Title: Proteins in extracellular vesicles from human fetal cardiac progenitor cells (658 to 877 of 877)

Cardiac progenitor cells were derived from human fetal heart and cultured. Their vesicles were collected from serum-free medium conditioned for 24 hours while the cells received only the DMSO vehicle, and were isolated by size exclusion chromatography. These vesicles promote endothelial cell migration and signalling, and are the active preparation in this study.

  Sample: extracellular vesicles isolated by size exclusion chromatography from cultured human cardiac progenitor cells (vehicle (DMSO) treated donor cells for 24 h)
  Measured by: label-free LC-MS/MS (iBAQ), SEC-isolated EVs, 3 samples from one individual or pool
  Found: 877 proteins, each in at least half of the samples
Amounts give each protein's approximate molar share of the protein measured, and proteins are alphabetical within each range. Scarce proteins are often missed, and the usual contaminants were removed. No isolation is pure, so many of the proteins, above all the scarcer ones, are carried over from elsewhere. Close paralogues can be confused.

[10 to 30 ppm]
Abl interactor 1 (ABI1): usual location: cytoplasm and nucleus; Low molecular weight phosphotyrosine protein phosphatase (ACP1): usual location: cytoplasm; Alpha-actinin-4 (ACTN4): usual location: nucleus and cytoplasm; Adenosine kinase (ADK): usual location: nucleus and cytoplasm; Adipocyte enhancer-binding protein 1 (AEBP1): usual location: secreted and cytoplasm; Neuroblast differentiation-associated protein AHNAK (AHNAK): usual location: nucleus; AMP deaminase 2 (AMPD2); AP-2 complex subunit alpha-2 (AP2A2): usual location: cell membrane and membrane; AP-2 complex subunit mu (AP2M1): usual location: cell membrane and membrane; BAG family molecular chaperone regulator 2 (BAG2); BMP-binding endothelial regulator protein (BMPER): usual location: secreted; eIF5-mimic protein 2 (BZW1).
Multifunctional protein CAD (CAD): usual location: cytoplasm and nucleus; Caldesmon (CALD1): usual location: cytoplasm and cytoskeleton; Cadherin-2 (CDH2/CDH4): usual location: cell membrane and sarcolemma; Collagen alpha-1(VII) chain (COL7A1): usual location: secreted and extracellular space; Coatomer subunit beta (COPB1): usual location: cytoplasm and Golgi; Copine-1 (CPNE1): usual location: nucleus and cytoplasm; Cytoplasmic FMR1-interacting protein 1 (CYFIP1): usual location: cytoplasm and perinuclear region; ATP-dependent RNA helicase DDX19A (DDX19A/DDX19B): usual location: cytoplasm and nucleus; ATP-dependent RNA helicase A (DHX9): usual location: nucleus and nucleoplasm; Dihydrolipoyllysine-residue succinyltransferase component of 2-oxoglutarate dehydrogenase complex, mitochondrial (DLST): usual location: mitochondrion and nucleus; Desmoplakin (DSP): usual location: cell junction and desmosome; Cytoplasmic dynein 1 light intermediate chain 1 (DYNC1LI1): usual location: cytoplasm and chromosome.
Eukaryotic translation elongation factor 1 epsilon-1 (EEF1E1): usual location: cytoplasm and cytosol; EF-hand domain-containing protein D2 (EFHD2): usual location: membrane raft; Protein EFR3 homolog A (EFR3A): usual location: cell membrane and cytoplasm; Eukaryotic translation initiation factor 3 subunit A (EIF3A): usual location: cytoplasm; Eukaryotic translation initiation factor 3 subunit D (EIF3D): usual location: cytoplasm; Eukaryotic translation initiation factor 3 subunit E (EIF3E): usual location: cytoplasm and nucleus; Eukaryotic translation initiation factor 5B (EIF5B): usual location: cytoplasm; Ephrin type-B receptor 4 (EPHB4/EPHB3): usual location: cell membrane; Endoplasmic reticulum resident protein 44 (ERP44): usual location: endoplasmic reticulum; FERM, ARHGEF and pleckstrin domain-containing protein 1 (FARP1): usual location: cell membrane and synapse; Fibrillin-1 (FBN1): usual location: secreted and extracellular space; Peptidyl-prolyl cis-trans isomerase FKBP4 (FKBP4): usual location: cytoplasm and cytosol.
Filamin-B (FLNB): usual location: cytoplasm and cell cortex; Trifunctional purine biosynthetic protein adenosine-3 (GART); GMP synthase [glutamine-hydrolyzing] (GMPS): usual location: cytoplasm and cytosol; Golgi membrane protein 1 (GOLM1): usual location: Golgi; Heterogeneous nuclear ribonucleoproteins A2/B1 (HNRNPA2B1): usual location: nucleus and nucleoplasm; Heterogeneous nuclear ribonucleoprotein D0 (HNRNPD): usual location: nucleus and cytoplasm; Heterogeneous nuclear ribonucleoprotein D-like (HNRNPDL): usual location: nucleus and cytoplasm; Importin-7 (IPO7): usual location: cytoplasm and nucleus; E3 ubiquitin-protein ligase Itchy homolog (ITCH): usual location: cell membrane and cytoplasm; Integrin alpha-1 (ITGA1): usual location: membrane; KH domain-containing, RNA-binding, signal transduction-associated protein 1 (KHDRBS1): usual location: nucleus and cytoplasm; Kinesin light chain 1 (KLC1): usual location: cell projection and growth cone.
Importin subunit alpha-1 (KPNA2): usual location: cytoplasm and nucleus; Laminin subunit beta-2 (LAMB2): usual location: secreted and extracellular space; Ragulator complex protein LAMTOR1 (LAMTOR1): usual location: lysosome and late endosome membrane; Leucine--tRNA ligase, cytoplasmic (LARS1): usual location: cytoplasm; Leucine-rich repeat-containing protein 57 (LRRC57): usual location: membrane; Mitogen-activated protein kinase 1 (MAPK1): usual location: cytoplasm and cytoskeleton; Melanotransferrin (MELTF): usual location: cell membrane; Alpha-1,3-mannosyl-glycoprotein 2-beta-N-acetylglucosaminyltransferase (MGAT1): usual location: Golgi and cytoplasm; Unconventional myosin-Ib (MYO1B); N-alpha-acetyltransferase 10 (NAA10): usual location: cytoplasm and nucleus; N-alpha-acetyltransferase 15, NatA auxiliary subunit (NAA15): usual location: cytoplasm and nucleus; N-acetylneuraminate-9-phosphate synthase (NANS).
Asparagine--tRNA ligase, cytoplasmic (NARS1): usual location: cytoplasm; Nck-associated protein 1 (NCKAP1): usual location: cell membrane and cell projection; NEDD4 family-interacting protein 1 (NDFIP1): usual location: endosome membrane and Golgi; Nuclear migration protein nudC (NUDC): usual location: cytoplasm and cytoskeleton; 2'-5'-oligoadenylate synthase 3 (OAS3): usual location: cytoplasm and nucleus; Obg-like ATPase 1 (OLA1): usual location: cytoplasm and nucleus; Polyadenylate-binding protein 4 (PABPC4): usual location: cytoplasm; Serine/threonine-protein kinase PAK 2 (PAK2): usual location: cytoplasm and nucleus; 28 kDa heat- and acid-stable phosphoprotein (PDAP1); Protein disulfide-isomerase A6 (PDIA6): usual location: endoplasmic reticulum and cell membrane; Plectin (PLEC): usual location: cytoplasm and cytoskeleton; Peptidyl-prolyl cis-trans isomerase B (PPIB): usual location: virion and endoplasmic reticulum.
Serine/threonine-protein phosphatase PP1-alpha catalytic subunit (PPP1CA): usual location: cytoplasm and nucleus; Serine/threonine-protein phosphatase 2A catalytic subunit alpha isoform (PPP2CA/PPP2CB): usual location: cytoplasm and nucleus; Peroxiredoxin-5, mitochondrial (PRDX5): usual location: mitochondrion and cytoplasm; cAMP-dependent protein kinase type I-alpha regulatory subunit (PRKAR1A): usual location: cell membrane; DNA-dependent protein kinase catalytic subunit (PRKDC): usual location: nucleus and nucleolus; Serine protease 23 (PRSS23): usual location: secreted; Proteasome subunit alpha type-4 (PSMA4): usual location: cytoplasm and nucleus; 26S proteasome regulatory subunit 4 (PSMC1): usual location: cytoplasm and nucleus; 26S proteasome non-ATPase regulatory subunit 4 (PSMD4); 26S proteasome non-ATPase regulatory subunit 7 (PSMD7); Proteasome activator complex subunit 1 (PSME1); Glycogen phosphorylase, liver form (PYGL): usual location: cytoplasm and cytosol.
Ras-related protein Rab-22A (RAB22A): usual location: endosome membrane and cell membrane; Arginine--tRNA ligase, cytoplasmic (RARS1): usual location: cytoplasm and cytosol; Histone-binding protein RBBP7 (RBBP7): usual location: nucleus; Large ribosomal subunit protein uL6 (RPL9): usual location: cytoplasm; Serine--tRNA ligase, cytoplasmic (SARS1): usual location: cytoplasm and nucleus; Secretory carrier-associated membrane protein 3 (SCAMP3): usual location: membrane; Septin-11 (SEPTIN11/SEPTIN6): usual location: cytoplasm and cytoskeleton; Splicing factor, proline- and glutamine-rich (SFPQ): usual location: nucleus and cytoplasm; Slit homolog 2 protein (SLIT2): usual location: secreted; Sushi repeat-containing protein SRPX2 (SRPX2): usual location: secreted and cytoplasm; Serine/threonine-protein kinase 26 (STK26/STK25): usual location: cytoplasm and Golgi; Syntaxin-binding protein 2 (STXBP2).
TGF-beta receptor type-2 (TGFBR2): usual location: cell membrane and membrane raft; Transcription intermediary factor 1-beta (TRIM28): usual location: nucleus; Tubulin gamma-1 chain (TUBG1/TUBG2): usual location: cytoplasm and cytoskeleton; General vesicular transport factor p115 (USO1): usual location: cytoplasm and cytosol; Ubiquitin carboxyl-terminal hydrolase 5 (USP5): usual location: cytoplasm and stress granule; Ubiquitin carboxyl-terminal hydrolase 7 (USP7): usual location: nucleus and cytoplasm; Vacuolar protein sorting-associated protein 26A (VPS26A): usual location: cytoplasm and endosome membrane; Exportin-7 (XPO7): usual location: cytoplasm and nucleus; Tyrosine-protein kinase Yes (YES1): usual location: cell membrane and cytoplasm; Zinc finger CCCH-type antiviral protein 1 (ZC3HAV1): usual location: cytoplasm and nucleus; Palmitoyltransferase ZDHHC5 (ZDHHC5): usual location: cell membrane and synapse.

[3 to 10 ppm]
Alanine--tRNA ligase, cytoplasmic (AARS1): usual location: cytoplasm and nucleus; Multidrug resistance-associated protein 1 (ABCC1): usual location: cell membrane and basolateral cell membrane; ATP-binding cassette sub-family E member 1 (ABCE1): usual location: cytoplasm and mitochondrion; Actin-like protein 6A (ACTL6A): usual location: nucleus; Aminoacyl tRNA synthase complex-interacting multifunctional protein 1 (AIMP1): usual location: nucleus and cytoplasm; Coatomer subunit delta (ARCN1): usual location: cytoplasm and Golgi; Tyrosine-protein kinase receptor UFO (AXL): usual location: cell membrane; Cullin-associated NEDD8-dissociated protein 1 (CAND1): usual location: cytoplasm and nucleus; Coatomer subunit beta' (COPB2): usual location: cytoplasm and cytosol; CTP synthase 1 (CTPS1): usual location: cytoplasm and cytosol; Dynactin subunit 2 (DCTN2): usual location: cytoplasm and cytoskeleton; Spliceosome RNA helicase DDX39B (DDX39B/DDX39A): usual location: nucleus and cytoplasm.
Probable ATP-dependent RNA helicase DDX46 (DDX46): usual location: nucleus and cajal body; Deoxyribose-phosphate aldolase (DERA): usual location: cytoplasm and cytoplasmic granule; DnaJ homolog subfamily A member 2 (DNAJA2): usual location: membrane; Dedicator of cytokinesis protein 9 (DOCK9): usual location: endomembrane system; Eukaryotic translation initiation factor 3 subunit F (EIF3F): usual location: cytoplasm; Eukaryotic translation initiation factor 3 subunit I (EIF3I): usual location: cytoplasm; Eukaryotic initiation factor 4A-II (EIF4A2); Eukaryotic translation initiation factor 4 gamma 1 (EIF4G1): usual location: cytoplasm and nucleus; Coagulation factor X (F10): usual location: secreted; Phenylalanine--tRNA ligase alpha subunit (FARSA): usual location: cytoplasm; Fascin (FSCN1): usual location: cytoplasm and cytosol; RNA-binding protein FXR1 (FXR1): usual location: cytoplasm and cytoplasmic ribonucleoprotein granule.
Galactokinase (GALK1); Rab GDP dissociation inhibitor alpha (GDI1): usual location: cytoplasm and Golgi; GDP-L-fucose synthase (GFUS); Golgi apparatus protein 1 (GLG1): usual location: Golgi and cytoplasm; Glycogen [starch] synthase, muscle (GYS1); Histone deacetylase 2 (HDAC2): usual location: nucleus and cytoplasm; Heterogeneous nuclear ribonucleoprotein A1 (HNRNPA1/HNRNPA1L2): usual location: nucleus and cytoplasm; Isocitrate dehydrogenase [NADP] cytoplasmic (IDH1): usual location: cytoplasm and cytosol; Cation-independent mannose-6-phosphate receptor (IGF2R): usual location: Golgi and endosome membrane; Microtubule-actin cross-linking factor 1, isoforms 1/2/3/4/5 (MACF1): usual location: cytoplasm and cytoskeleton; S-adenosylmethionine synthase isoform type-2 (MAT2A); Nascent polypeptide-associated complex subunit alpha, muscle-specific form (NACA): usual location: cytoplasm and nucleus.
Non-POU domain-containing octamer-binding protein (NONO): usual location: nucleus and nucleolus; Puromycin-sensitive aminopeptidase (NPEPPS): usual location: cytoplasm and cytosol; Vesicle-fusing ATPase (NSF): usual location: cytoplasm; Bifunctional 3'-phosphoadenosine 5'-phosphosulfate synthase 2 (PAPSS2); PDZ and LIM domain protein 1 (PDLIM1): usual location: cytoplasm and cytoskeleton; ATP-dependent 6-phosphofructokinase, liver type (PFKL): usual location: cytoplasm; DNA-directed RNA polymerase II subunit RPB2 (POLR2B): usual location: nucleus; Pre-mRNA-processing factor 40 homolog A (PRPF40A): usual location: nucleus; 26S proteasome non-ATPase regulatory subunit 13 (PSMD13); Proteasome activator complex subunit 2 (PSME2); Prostaglandin G/H synthase 2 (PTGS2): usual location: microsome membrane and endoplasmic reticulum; Receptor-type tyrosine-protein phosphatase eta (PTPRJ): usual location: cell membrane and cell projection.
Inactive rhomboid protein 2 (RHBDF2): usual location: endoplasmic reticulum and cell membrane; Ribonucleoside-diphosphate reductase large subunit (RRM1): usual location: cytoplasm; Ribosomal L1 domain-containing protein 1 (RSL1D1): usual location: nucleus and nucleolus; Small COPII coat GTPase SAR1B (SAR1B): usual location: endoplasmic reticulum and Golgi; Protein scribble homolog (SCRIB): usual location: cell membrane and cell junction; Splicing factor 3B subunit 2 (SF3B2): usual location: nucleus; Splicing factor 3B subunit 3 (SF3B3): usual location: nucleus; SWI/SNF-related matrix-associated actin-dependent regulator of chromatin subfamily A member 5 (SMARCA5): usual location: nucleus and chromosome; Sorting nexin-17 (SNX17): usual location: cytoplasm and early endosome; Sorting nexin-2 (SNX2): usual location: early endosome membrane and cell projection; Sorting nexin-9 (SNX9): usual location: cytoplasmic vesicle membrane and cell membrane; Spermidine synthase (SRM).
Signal transducer and activator of transcription 1-alpha/beta (STAT1): usual location: cytoplasm and nucleus; Threonine--tRNA ligase 1, cytoplasmic (TARS1): usual location: cytoplasm; Telomerase protein component 1 (TEP1): usual location: nucleus and chromosome; THO complex subunit 1 (THOC1): usual location: nucleus and nucleoplasm; Transmembrane 9 superfamily member 2 (TM9SF2): usual location: endosome membrane and Golgi; Nucleoprotein TPR (TPR): usual location: nucleus and nuclear pore complex; Tubulin alpha-1C chain (TUBA1C): usual location: cytoplasm and cytoskeleton; SUMO-activating enzyme subunit 2 (UBA2): usual location: cytoplasm and nucleus; UDP-glucuronic acid decarboxylase 1 (UXS1): usual location: Golgi; Valine--tRNA ligase (VARS1); Tryptophan--tRNA ligase, cytoplasmic (WARS1): usual location: cytoplasm; Exportin-1 (XPO1): usual location: cytoplasm and nucleus.
Zinc finger CCCH domain-containing protein 15 (ZC3H15): usual location: cytoplasm and nucleus.

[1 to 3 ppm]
4-trimethylaminobutyraldehyde dehydrogenase (ALDH9A1): usual location: cytoplasm and cytosol; AP-1 complex subunit beta-1 (AP1B1): usual location: Golgi and cytoplasmic vesicle; AP-2 complex subunit alpha-1 (AP2A1): usual location: cell membrane and membrane; Ubiquitin-like-conjugating enzyme ATG3 (ATG3): usual location: cytoplasm; V-type proton ATPase 116 kDa subunit a 1 (ATP6V0A1): usual location: cytoplasmic vesicle and clathrin-coated vesicle membrane; V-type proton ATPase catalytic subunit A (ATP6V1A): usual location: cytoplasm and cytosol; BAG family molecular chaperone regulator 3 (BAG3): usual location: nucleus and cytoplasm; Citrate synthase, mitochondrial (CS): usual location: mitochondrion; Dynamin-1-like protein (DNM1L): usual location: cytoplasm and cytosol; Cytoplasmic dynein 1 light intermediate chain 2 (DYNC1LI2): usual location: cytoplasm and cytoskeleton; Eukaryotic translation initiation factor 5 (EIF5): usual location: cytoplasm; Eukaryotic peptide chain release factor subunit 1 (ETF1): usual location: cytoplasm; Exocyst complex component 4 (EXOC4): usual location: midbody and midbody ring; Constitutive coactivator of PPAR-gamma-like protein 1 (FAM120A): usual location: cytoplasm and cell membrane; Protein flightless-1 homolog (FLII): usual location: nucleus and cytoplasm; Filamin-C (FLNC): usual location: cytoplasm and membrane; Ras GTPase-activating protein-binding protein 1 (G3BP1): usual location: cytoplasm and cytosol; Importin-5 (IPO5): usual location: cytoplasm and nucleus.
Importin subunit alpha-5 (KPNA1): usual location: cytoplasm and nucleus; Leucyl-cystinyl aminopeptidase (LNPEP): usual location: cell membrane and secreted; Methionine--tRNA ligase, cytoplasmic (MARS1): usual location: cytoplasm and cytosol; Mucin-16 (MUC16): usual location: cell membrane and secreted; Nuclear cap-binding protein subunit 1 (NCBP1): usual location: nucleus and cytoplasm; Plakophilin-2 (PKP2): usual location: nucleus and cell junction; Proteoglycan 4 (PRG4): usual location: secreted; 26S proteasome non-ATPase regulatory subunit 5 (PSMD5); Receptor-type tyrosine-protein phosphatase F (PTPRF): usual location: membrane; RNA-binding protein 39 (RBM39): usual location: nucleus; Leukocyte elastase inhibitor (SERPINB1): usual location: secreted and cytoplasm; Splicing factor 3B subunit 1 (SF3B1): usual location: nucleus; STE20-like serine/threonine-protein kinase (SLK): usual location: cytoplasm; Transmembrane 9 superfamily member 4 (TM9SF4): usual location: membrane and Golgi; Mechanosensitive cation channel TMEM63B (TMEM63B): usual location: cell membrane and endoplasmic reticulum; UBX domain-containing protein 1 (UBXN1): usual location: cytoplasm; UDP-glucose 6-dehydrogenase (UGDH); Ubiquitin carboxyl-terminal hydrolase 9X (USP9X): usual location: cytoplasm and cytosol.
Xaa-Pro aminopeptidase 1 (XPNPEP1): usual location: cytoplasm and cytosol.

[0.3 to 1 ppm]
Afadin (AFDN): usual location: cell junction and adherens junction; Band 4.1-like protein 1 (EPB41L1): usual location: cytoplasm and cytoskeleton; Ubiquitin-like modifier-activating enzyme 6 (UBA6).